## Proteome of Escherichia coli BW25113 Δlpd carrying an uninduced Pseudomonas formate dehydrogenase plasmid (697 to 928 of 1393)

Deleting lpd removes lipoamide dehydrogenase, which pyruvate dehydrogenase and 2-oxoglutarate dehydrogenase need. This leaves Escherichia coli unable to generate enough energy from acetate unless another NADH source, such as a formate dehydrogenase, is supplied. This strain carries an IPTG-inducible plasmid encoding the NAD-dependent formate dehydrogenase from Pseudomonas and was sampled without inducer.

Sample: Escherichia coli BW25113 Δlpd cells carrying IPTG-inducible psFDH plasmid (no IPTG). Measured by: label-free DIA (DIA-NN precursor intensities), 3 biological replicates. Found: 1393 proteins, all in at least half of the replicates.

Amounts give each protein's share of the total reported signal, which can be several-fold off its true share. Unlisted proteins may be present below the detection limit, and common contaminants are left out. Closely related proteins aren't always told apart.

{"symbol": "ybaA", "name": "Uncharacterized protein YbaA", "abundance (%)": 0.017}
{"symbol": "frdB", "name": "Fumarate reductase iron-sulfur subunit", "abundance (%)": 0.017}
{"symbol": "rnk", "name": "Regulator of nucleoside diphosphate kinase", "abundance (%)": 0.017}
{"symbol": "dxs", "name": "1-deoxy-D-xylulose-5-phosphate synthase", "abundance (%)": 0.017}
{"symbol": "cysB", "name": "HTH-type transcriptional regulator CysB", "abundance (%)": 0.017}
{"symbol": "ygjR", "name": "Uncharacterized oxidoreductase YgjR", "abundance (%)": 0.016}
{"symbol": "patA", "name": "Putrescine aminotransferase", "abundance (%)": 0.016}
{"symbol": "cysN", "name": "Sulfate adenylyltransferase subunit 1", "abundance (%)": 0.016}
{"symbol": "rbfA", "name": "Ribosome-binding factor A", "abundance (%)": 0.016}
{"symbol": "msrB", "name": "Peptide methionine sulfoxide reductase MsrB", "abundance (%)": 0.016}
{"symbol": "yhbY", "name": "RNA-binding protein YhbY", "abundance (%)": 0.016}
{"symbol": "cysH", "name": "Phosphoadenosine phosphosulfate reductase", "abundance (%)": 0.016}
{"symbol": "dnaN", "name": "DNA polymerase III subunit beta", "abundance (%)": 0.016}
{"symbol": "rpsN", "name": "30S ribosomal protein S14", "abundance (%)": 0.016}
{"symbol": "yiaF", "name": "Uncharacterized protein YiaF", "abundance (%)": 0.016}
{"symbol": "htpX", "name": "Protease HtpX", "abundance (%)": 0.016}
{"symbol": "bolA", "name": "Protein BolA", "abundance (%)": 0.016}
{"symbol": "yihI", "name": "Der GTPase-activating protein YihI", "abundance (%)": 0.016}
{"symbol": "yhhA", "name": "Uncharacterized protein YhhA", "abundance (%)": 0.016}
{"symbol": "solA", "name": "N-methyl-L-tryptophan oxidase", "abundance (%)": 0.016}
{"symbol": "fucO", "name": "Lactaldehyde reductase", "abundance (%)": 0.016}
{"symbol": "mrcB", "name": "Penicillin-binding protein 1B", "abundance (%)": 0.016}
{"symbol": "ftnA", "name": "Ferritin-1", "abundance (%)": 0.016}
{"symbol": "mnmE", "name": "tRNA modification GTPase MnmE", "abundance (%)": 0.016}
{"symbol": "uxaC", "name": "Uronate isomerase", "abundance (%)": 0.016}
{"symbol": "uvrD", "name": "DNA helicase II", "abundance (%)": 0.016}
{"symbol": "galE", "name": "UDP-glucose 4-epimerase", "abundance (%)": 0.015}
{"symbol": "yohF", "name": "Uncharacterized oxidoreductase YohF", "abundance (%)": 0.015}
{"symbol": "yihX", "name": "Alpha-D-glucose-1-phosphate phosphatase YihX", "abundance (%)": 0.015}
{"symbol": "ptsN", "name": "Nitrogen regulatory protein", "abundance (%)": 0.015}
{"symbol": "bioD1", "name": "ATP-dependent dethiobiotin synthetase BioD 1", "abundance (%)": 0.015}
{"symbol": "ybaB", "name": "Nucleoid-associated protein YbaB", "abundance (%)": 0.015}
{"symbol": "livK", "name": "Leucine-specific-binding protein", "abundance (%)": 0.015}
{"symbol": "coaBC", "name": "Coenzyme A biosynthesis bifunctional protein CoaBC", "abundance (%)": 0.015}
{"symbol": "yciI", "name": "Protein YciI", "abundance (%)": 0.015}
{"symbol": "ydiZ", "name": "Uncharacterized protein YdiZ", "abundance (%)": 0.015}
{"symbol": "prc", "name": "Tail-specific protease", "abundance (%)": 0.015}
{"symbol": "moeA", "name": "Molybdopterin molybdenumtransferase", "abundance (%)": 0.015}
{"symbol": "menB", "name": "1,4-Dihydroxy-2-naphthoyl-CoA synthase", "abundance (%)": 0.015}
{"symbol": "frsA", "name": "Esterase FrsA", "abundance (%)": 0.015}
{"symbol": "tehB", "name": "Tellurite methyltransferase", "abundance (%)": 0.015}
{"symbol": "yceH", "name": "UPF0502 protein YceH", "abundance (%)": 0.015}
{"symbol": "blc", "name": "Outer membrane lipoprotein Blc", "abundance (%)": 0.015}
{"symbol": "glnQ", "name": "Glutamine transport ATP-binding protein GlnQ", "abundance (%)": 0.015}
{"symbol": "ptsP", "name": "Phosphoenolpyruvate-protein phosphotransferase PtsP", "abundance (%)": 0.015}
{"symbol": "rdgC", "name": "Recombination-associated protein RdgC", "abundance (%)": 0.015}
{"symbol": "yecA", "name": "Uncharacterized protein YecA", "abundance (%)": 0.015}
{"symbol": "artP", "name": "Arginine transport ATP-binding protein ArtP", "abundance (%)": 0.015}
{"symbol": "yceI", "name": "Protein YceI", "abundance (%)": 0.015}
{"symbol": "yciE", "name": "Protein YciE", "abundance (%)": 0.015}
{"symbol": "yqfB", "name": "UPF0267 protein YqfB", "abundance (%)": 0.015}
{"symbol": "xthA", "name": "Exodeoxyribonuclease III", "abundance (%)": 0.015}
{"symbol": "yhbW", "name": "Uncharacterized protein YhbW", "abundance (%)": 0.015}
{"symbol": "glgX", "name": "Glycogen debranching enzyme", "abundance (%)": 0.015}
{"symbol": "lpoA", "name": "Penicillin-binding protein activator LpoA", "abundance (%)": 0.015}
{"symbol": "mioC", "name": "Protein MioC", "abundance (%)": 0.015}
{"symbol": "lamB", "name": "Maltoporin", "abundance (%)": 0.015}
{"symbol": "gshA", "name": "Glutamate--cysteine ligase", "abundance (%)": 0.015}
{"symbol": "yebF", "name": "Protein YebF", "abundance (%)": 0.015}
{"symbol": "trpR", "name": "Trp operon repressor", "abundance (%)": 0.015}
{"symbol": "yqgE", "name": "UPF0301 protein YqgE", "abundance (%)": 0.014}
{"symbol": "nfnB", "name": "Oxygen-insensitive NAD(P)H nitroreductase", "abundance (%)": 0.014}
{"symbol": "nagE", "name": "PTS system N-acetylglucosamine-specific EIICBA component", "abundance (%)": 0.014}
{"symbol": "hemE", "name": "Uroporphyrinogen decarboxylase", "abundance (%)": 0.014}
{"symbol": "yqhD", "name": "Alcohol dehydrogenase YqhD", "abundance (%)": 0.014}
{"symbol": "glrR", "name": "Transcriptional regulatory protein GlrR", "abundance (%)": 0.014}
{"symbol": "yibN", "name": "Uncharacterized protein YibN", "abundance (%)": 0.014}
{"symbol": "lldD", "name": "L-lactate dehydrogenase [cytochrome]", "abundance (%)": 0.014}
{"symbol": "ecnB", "name": "Entericidin B", "abundance (%)": 0.014}
{"symbol": "selA", "name": "L-seryl-tRNA(Sec) selenium transferase", "abundance (%)": 0.014}
{"symbol": "hemY", "name": "Protein HemY", "abundance (%)": 0.014}
{"symbol": "hpt", "name": "Hypoxanthine phosphoribosyltransferase", "abundance (%)": 0.014}
{"symbol": "ybaL", "name": "Inner membrane protein YbaL", "abundance (%)": 0.014}
{"symbol": "nrdR", "name": "Transcriptional repressor NrdR", "abundance (%)": 0.014}
{"symbol": "rpmA", "name": "50S ribosomal protein L27", "abundance (%)": 0.014}
{"symbol": "codA", "name": "Cytosine deaminase", "abundance (%)": 0.014}
{"symbol": "rfbB", "name": "dTDP-glucose 4,6-dehydratase 1", "abundance (%)": 0.014}
{"symbol": "sspB", "name": "Stringent starvation protein B", "abundance (%)": 0.014}
{"symbol": "prmB", "name": "50S ribosomal protein L3 glutamine methyltransferase", "abundance (%)": 0.014}
{"symbol": "aidB", "name": "Putative acyl-CoA dehydrogenase AidB", "abundance (%)": 0.014}
{"symbol": "msbA", "name": "Lipid A export ATP-binding/permease protein MsbA", "abundance (%)": 0.014}
{"symbol": "ychF", "name": "Ribosome-binding ATPase YchF", "abundance (%)": 0.014}
{"symbol": "cpdB", "name": "2',3'-cyclic-nucleotide 2'-phosphodiesterase/3'-nucleotidase", "abundance (%)": 0.014}
{"symbol": "aroA", "name": "3-phosphoshikimate 1-carboxyvinyltransferase", "abundance (%)": 0.014}
{"symbol": "yhbS", "name": "Uncharacterized N-acetyltransferase YhbS", "abundance (%)": 0.014}
{"symbol": "yicH", "name": "Uncharacterized protein YicH", "abundance (%)": 0.013}
{"symbol": "usg", "name": "USG-1 protein", "abundance (%)": 0.013}
{"symbol": "lpxC", "name": "UDP-3-O-[3-hydroxymyristoyl] N-acetylglucosamine deacetylase", "abundance (%)": 0.013}
{"symbol": "mdaB", "name": "Modulator of drug activity B", "abundance (%)": 0.013}
{"symbol": "fdhE", "name": "Protein FdhE", "abundance (%)": 0.013}
{"symbol": "yfcZ", "name": "UPF0381 protein YfcZ", "abundance (%)": 0.013}
{"symbol": "argB", "name": "Acetylglutamate kinase", "abundance (%)": 0.013}
{"symbol": "ghrB", "name": "Glyoxylate/hydroxypyruvate reductase B", "abundance (%)": 0.013}
{"symbol": "folX", "name": "D-erythro-7,8-dihydroneopterin triphosphate epimerase", "abundance (%)": 0.013}
{"symbol": "ubiE", "name": "Ubiquinone/menaquinone biosynthesis C-methyltransferase UbiE", "abundance (%)": 0.013}
{"symbol": "yihD", "name": "Protein YihD", "abundance (%)": 0.013}
{"symbol": "aroL", "name": "Shikimate kinase 2", "abundance (%)": 0.013}
{"symbol": "metN", "name": "Methionine import ATP-binding protein MetN", "abundance (%)": 0.013}
{"symbol": "amn", "name": "AMP nucleosidase", "abundance (%)": 0.013}
{"symbol": "ybiS", "name": "Probable L,D-transpeptidase YbiS", "abundance (%)": 0.013}
{"symbol": "yccX", "name": "Acylphosphatase", "abundance (%)": 0.013}
{"symbol": "mlaD", "name": "Probable phospholipid ABC transporter-binding protein MlaD", "abundance (%)": 0.013}
{"symbol": "proC", "name": "Pyrroline-5-carboxylate reductase", "abundance (%)": 0.013}
{"symbol": "sohB", "name": "Probable protease SohB", "abundance (%)": 0.013}
{"symbol": "phnA", "name": "Protein PhnA", "abundance (%)": 0.013}
{"symbol": "rcsB", "name": "Transcriptional regulatory protein RcsB", "abundance (%)": 0.013}
{"symbol": "proB", "name": "Glutamate 5-kinase", "abundance (%)": 0.013}
{"symbol": "hisB", "name": "Histidine biosynthesis bifunctional protein HisB", "abundance (%)": 0.013}
{"symbol": "bglX", "name": "Periplasmic beta-glucosidase", "abundance (%)": 0.013}
{"symbol": "hslV", "name": "ATP-dependent protease subunit HslV", "abundance (%)": 0.013}
{"symbol": "rsmB", "name": "Ribosomal RNA small subunit methyltransferase B", "abundance (%)": 0.013}
{"symbol": "glnB", "name": "Nitrogen regulatory protein P-II 1", "abundance (%)": 0.013}
{"symbol": "galK", "name": "Galactokinase", "abundance (%)": 0.012}
{"symbol": "nanA", "name": "N-acetylneuraminate lyase", "abundance (%)": 0.012}
{"symbol": "mog", "name": "Molybdopterin adenylyltransferase", "abundance (%)": 0.012}
{"symbol": "csrA", "name": "Carbon storage regulator", "abundance (%)": 0.012}
{"symbol": "betB", "name": "NAD/NADP-dependent betaine aldehyde dehydrogenase", "abundance (%)": 0.012}
{"symbol": "yeiG", "name": "S-formylglutathione hydrolase YeiG", "abundance (%)": 0.012}
{"symbol": "ilvE", "name": "Branched-chain-amino-acid aminotransferase", "abundance (%)": 0.012}
{"symbol": "lpxD", "name": "UDP-3-O-(3-hydroxymyristoyl)glucosamine N-acyltransferase", "abundance (%)": 0.012}
{"symbol": "yiiD", "name": "Uncharacterized protein YiiD", "abundance (%)": 0.012}
{"symbol": "purF", "name": "Amidophosphoribosyltransferase", "abundance (%)": 0.012}
{"symbol": "gatB", "name": "Galactitol-specific phosphotransferase enzyme IIB component", "abundance (%)": 0.012}
{"symbol": "mglA", "name": "Galactose/methyl galactoside import ATP-binding protein MglA", "abundance (%)": 0.012}
{"symbol": "ghrA", "name": "Glyoxylate/hydroxypyruvate reductase A", "abundance (%)": 0.012}
{"symbol": "nrdB", "name": "Ribonucleoside-diphosphate reductase 1 subunit beta", "abundance (%)": 0.012}
{"symbol": "pdxH", "name": "Pyridoxine/pyridoxamine 5'-phosphate oxidase", "abundance (%)": 0.012}
{"symbol": "sdhD", "name": "Succinate dehydrogenase hydrophobic membrane anchor subunit", "abundance (%)": 0.012}
{"symbol": "yniC", "name": "2-deoxyglucose-6-phosphate phosphatase", "abundance (%)": 0.012}
{"symbol": "yeaD", "name": "Putative glucose-6-phosphate 1-epimerase", "abundance (%)": 0.012}
{"symbol": "ybfF", "name": "Esterase YbfF", "abundance (%)": 0.012}
{"symbol": "ndh", "name": "NADH dehydrogenase", "abundance (%)": 0.012}
{"symbol": "ppsR", "name": "Phosphoenolpyruvate synthase regulatory protein", "abundance (%)": 0.012}
{"symbol": "xylF", "name": "D-xylose-binding periplasmic protein", "abundance (%)": 0.012}
{"symbol": "rpoS", "name": "RNA polymerase sigma factor RpoS", "abundance (%)": 0.012}
{"symbol": "moaC", "name": "Cyclic pyranopterin monophosphate synthase accessory protein", "abundance (%)": 0.012}
{"symbol": "damX", "name": "Protein DamX", "abundance (%)": 0.012}
{"symbol": "tsaC", "name": "Threonylcarbamoyl-AMP synthase", "abundance (%)": 0.012}
{"symbol": "ydcH", "name": "Uncharacterized protein YdcH", "abundance (%)": 0.012}
{"symbol": "lolA", "name": "Outer-membrane lipoprotein carrier protein", "abundance (%)": 0.012}
{"symbol": "yggS", "name": "UPF0001 protein YggS", "abundance (%)": 0.012}
{"symbol": "cysM", "name": "Cysteine synthase B", "abundance (%)": 0.011}
{"symbol": "gsiB", "name": "Glutathione-binding protein GsiB", "abundance (%)": 0.011}
{"symbol": "tdh", "name": "L-threonine 3-dehydrogenase", "abundance (%)": 0.011}
{"symbol": "yhhW", "name": "Quercetin 2,3-dioxygenase", "abundance (%)": 0.011}
{"symbol": "nnr", "name": "Bifunctional NAD(P)H-hydrate repair enzyme Nnr", "abundance (%)": 0.011}
{"symbol": "nagD", "name": "Ribonucleotide monophosphatase NagD", "abundance (%)": 0.011}
{"symbol": "zapA", "name": "Cell division protein ZapA", "abundance (%)": 0.011}
{"symbol": "gmk", "name": "Guanylate kinase", "abundance (%)": 0.011}
{"symbol": "iciA", "name": "Chromosome initiation inhibitor", "abundance (%)": 0.011}
{"symbol": "gatD", "name": "Galactitol-1-phosphate 5-dehydrogenase", "abundance (%)": 0.011}
{"symbol": "ycbL", "name": "Uncharacterized protein YcbL", "abundance (%)": 0.011}
{"symbol": "murA", "name": "UDP-N-acetylglucosamine 1-carboxyvinyltransferase", "abundance (%)": 0.011}
{"symbol": "ddlA", "name": "D-alanine--D-alanine ligase A", "abundance (%)": 0.011}
{"symbol": "putA", "name": "Bifunctional protein PutA", "abundance (%)": 0.011}
{"symbol": "ahr", "name": "Aldehyde reductase Ahr", "abundance (%)": 0.011}
{"symbol": "mscL", "name": "Large-conductance mechanosensitive channel", "abundance (%)": 0.011}
{"symbol": "bioA", "name": "Adenosylmethionine-8-amino-7-oxononanoate aminotransferase", "abundance (%)": 0.011}
{"symbol": "aroC", "name": "Chorismate synthase", "abundance (%)": 0.011}
{"symbol": "ydbK", "name": "Probable pyruvate-flavodoxin oxidoreductase", "abundance (%)": 0.011}
{"symbol": "ibpA", "name": "Small heat shock protein IbpA", "abundance (%)": 0.011}
{"symbol": "ybdK", "name": "Carboxylate-amine ligase YbdK", "abundance (%)": 0.011}
{"symbol": "ygiW", "name": "Protein YgiW", "abundance (%)": 0.011}
{"symbol": "yhhX", "name": "Uncharacterized oxidoreductase YhhX", "abundance (%)": 0.011}
{"symbol": "thiM", "name": "Hydroxyethylthiazole kinase", "abundance (%)": 0.011}
{"symbol": "sbmC", "name": "DNA gyrase inhibitor", "abundance (%)": 0.011}
{"symbol": "ggt", "name": "Gamma-glutamyltranspeptidase", "abundance (%)": 0.011}
{"symbol": "lptE", "name": "LPS-assembly lipoprotein LptE", "abundance (%)": 0.01}
{"symbol": "nlpA", "name": "Lipoprotein 28", "abundance (%)": 0.01}
{"symbol": "seqA", "name": "Negative modulator of initiation of replication", "abundance (%)": 0.01}
{"symbol": "msbB", "name": "Lipid A biosynthesis (KDO)2-(lauroyl)-lipid IVA acyltransferase", "abundance (%)": 0.01}
{"symbol": "yqcA", "name": "Uncharacterized protein YqcA", "abundance (%)": 0.01}
{"symbol": "ybiT", "name": "Uncharacterized ABC transporter ATP-binding protein YbiT", "abundance (%)": 0.01}
{"symbol": "pdxB", "name": "Erythronate-4-phosphate dehydrogenase", "abundance (%)": 0.01}
{"symbol": "tesB", "name": "Acyl-CoA thioesterase 2", "abundance (%)": 0.01}
{"symbol": "ybgK", "name": "Uncharacterized protein YbgK", "abundance (%)": 0.01}
{"symbol": "ydgJ", "name": "Uncharacterized oxidoreductase YdgJ", "abundance (%)": 0.01}
{"symbol": "thiF", "name": "Sulfur carrier protein ThiS adenylyltransferase", "abundance (%)": 0.0099}
{"symbol": "tsaE", "name": "tRNA threonylcarbamoyladenosine biosynthesis protein TsaE", "abundance (%)": 0.0099}
{"symbol": "ycdY", "name": "Chaperone protein YcdY", "abundance (%)": 0.0099}
{"symbol": "ycbX", "name": "Uncharacterized protein YcbX", "abundance (%)": 0.0098}
{"symbol": "hisG", "name": "ATP phosphoribosyltransferase", "abundance (%)": 0.0097}
{"symbol": "yebC", "name": "Probable transcriptional regulatory protein YebC", "abundance (%)": 0.0096}
{"symbol": "nlpI", "name": "Lipoprotein NlpI", "abundance (%)": 0.0096}
{"symbol": "mrp", "name": "Protein mrp", "abundance (%)": 0.0096}
{"symbol": "ftsA", "name": "Cell division protein FtsA", "abundance (%)": 0.0096}
{"symbol": "rpmG", "name": "50S ribosomal protein L33", "abundance (%)": 0.0096}
{"symbol": "cls", "name": "Cardiolipin synthase", "abundance (%)": 0.0095}
{"symbol": "ygiC", "name": "Putative acid--amine ligase YgiC", "abundance (%)": 0.0095}
{"symbol": "phoB", "name": "Phosphate regulon transcriptional regulatory protein PhoB", "abundance (%)": 0.0095}
{"symbol": "entB", "name": "Isochorismatase", "abundance (%)": 0.0095}
{"symbol": "dapF", "name": "Diaminopimelate epimerase", "abundance (%)": 0.0095}
{"symbol": "cca", "name": "Multifunctional CCA protein", "abundance (%)": 0.0094}
{"symbol": "cysD", "name": "Sulfate adenylyltransferase subunit 2", "abundance (%)": 0.0094}
{"symbol": "yfgD", "name": "Uncharacterized protein YfgD", "abundance (%)": 0.0094}
{"symbol": "fdx", "name": "2Fe-2S ferredoxin", "abundance (%)": 0.0093}
{"symbol": "iscU", "name": "Iron-sulfur cluster assembly scaffold protein IscU", "abundance (%)": 0.0093}
{"symbol": "murG", "name": "UDP-N-acetylglucosamine--N-acetylmuramyl-(pentapeptide) pyrophosphoryl-undecaprenol N-acetylglucosamine transferase", "abundance (%)": 0.0093}
{"symbol": "suhB", "name": "Inositol-1-monophosphatase", "abundance (%)": 0.0093}
{"symbol": "oppA", "name": "Periplasmic oligopeptide-binding protein", "abundance (%)": 0.0092}
{"symbol": "speE", "name": "Spermidine synthase", "abundance (%)": 0.0092}
{"symbol": "secY", "name": "Protein translocase subunit SecY", "abundance (%)": 0.0092}
{"symbol": "tyrR", "name": "Transcriptional regulatory protein TyrR", "abundance (%)": 0.0091}
{"symbol": "yhfA", "name": "Protein YhfA", "abundance (%)": 0.0091}
{"symbol": "eco", "name": "Ecotin", "abundance (%)": 0.0091}
{"symbol": "iaaA", "name": "Isoaspartyl peptidase", "abundance (%)": 0.0091}
{"symbol": "uspD", "name": "Universal stress protein D", "abundance (%)": 0.0091}
{"symbol": "ddlB", "name": "D-alanine--D-alanine ligase B", "abundance (%)": 0.0091}
{"symbol": "ilvD", "name": "Dihydroxy-acid dehydratase", "abundance (%)": 0.009}
{"symbol": "yraR", "name": "Uncharacterized protein YraR", "abundance (%)": 0.009}
{"symbol": "yhgF", "name": "Protein YhgF", "abundance (%)": 0.009}
{"symbol": "fruA", "name": "PTS system fructose-specific EIIBC component", "abundance (%)": 0.009}
{"symbol": "ybgF", "name": "Uncharacterized protein YbgF", "abundance (%)": 0.0089}
{"symbol": "tgt", "name": "Queuine tRNA-ribosyltransferase", "abundance (%)": 0.0089}
{"symbol": "ribB", "name": "3,4-dihydroxy-2-butanone 4-phosphate synthase", "abundance (%)": 0.0088}
{"symbol": "lhgO", "name": "L-2-hydroxyglutarate oxidase LhgO", "abundance (%)": 0.0088}
{"symbol": "yqjE", "name": "Inner membrane protein YqjE", "abundance (%)": 0.0088}
{"symbol": "atpE", "name": "ATP synthase subunit c", "abundance (%)": 0.0088}
{"symbol": "aroE", "name": "Shikimate dehydrogenase", "abundance (%)": 0.0087}
{"symbol": "nudC", "name": "NADH pyrophosphatase", "abundance (%)": 0.0086}
{"symbol": "argE", "name": "Acetylornithine deacetylase", "abundance (%)": 0.0086}
{"symbol": "rluD", "name": "Ribosomal large subunit pseudouridine synthase D", "abundance (%)": 0.0084}
{"symbol": "pyrD", "name": "Dihydroorotate dehydrogenase (quinone)", "abundance (%)": 0.0084}
{"symbol": "smpB", "name": "SsrA-binding protein", "abundance (%)": 0.0084}
{"symbol": "flu", "name": "Antigen 43", "abundance (%)": 0.0084}
{"symbol": "amyA", "name": "Cytoplasmic alpha-amylase", "abundance (%)": 0.0083}
{"symbol": "uvrB", "name": "UvrABC system protein B", "abundance (%)": 0.0083}
{"symbol": "yciK", "name": "Uncharacterized oxidoreductase YciK", "abundance (%)": 0.0083}
{"symbol": "ybhG", "name": "UPF0194 membrane protein YbhG", "abundance (%)": 0.0083}
{"symbol": "gmhB", "name": "D-glycero-beta-D-manno-heptose-1,7-bisphosphate 7-phosphatase", "abundance (%)": 0.0083}
{"symbol": "rnc", "name": "Ribonuclease 3", "abundance (%)": 0.0083}
{"symbol": "cyaY", "name": "Protein CyaY", "abundance (%)": 0.0083}